# Library-matched metabolites in crude culture extracts of Streptomyces coelicolor

Streptomyces coelicolor is a soil actinomycete and the standard model for studying how bacteria make antibiotics and other specialised metabolites. Crude extracts of its cultures, from several strains and extraction types, were analysed by liquid chromatography with tandem mass spectrometry. Compounds were named by matching their fragment spectra against reference libraries, so the list covers only molecules that happen to have library entries.

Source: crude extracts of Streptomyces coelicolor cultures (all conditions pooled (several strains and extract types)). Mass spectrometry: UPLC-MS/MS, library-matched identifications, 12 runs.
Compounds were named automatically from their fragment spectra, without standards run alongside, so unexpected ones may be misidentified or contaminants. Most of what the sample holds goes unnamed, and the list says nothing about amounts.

cyclo(Tyr-Pro): seen in 10 of 12 runs
N-Acetylphenylalanine: seen in 10 of 12 runs
N-Acetyltryptophan: seen in 10 of 12 runs
Pantothenic acid: seen in 10 of 12 runs
Cyclo(Trp-Pro): seen in 9 of 12 runs
Indolelactic acid: seen in 8 of 12 runs
Tetrahydroharman-3-carboxylic acid: seen in 6 of 12 runs
Phe-C4:0: seen in 3 of 12 runs
Deferrioxamine E: seen in 2 of 12 runs
Lumichrome: seen in 2 of 12 runs
N6-Threonylcarbamoyladenosine: seen in 2 of 12 runs
pyroGlu-Pro: seen in 2 of 12 runs
Riboflavin: seen in 2 of 12 runs
Sebacic acid: seen in 2 of 12 runs
Zeatin: seen in 2 of 12 runs

Desferrioxamine E is a siderophore that S. coelicolor is known to make for iron uptake. Several of the most frequently matched compounds come from aromatic amino acid metabolism, including the cyclic dipeptides cyclo(Tyr-Pro) and cyclo(Trp-Pro), N-acetylated phenylalanine and tryptophan, and indolelactic acid. Crude culture extracts also carry components of the growth medium, so some matches, such as riboflavin and its light-breakdown product lumichrome, may come from the medium rather than from the bacteria.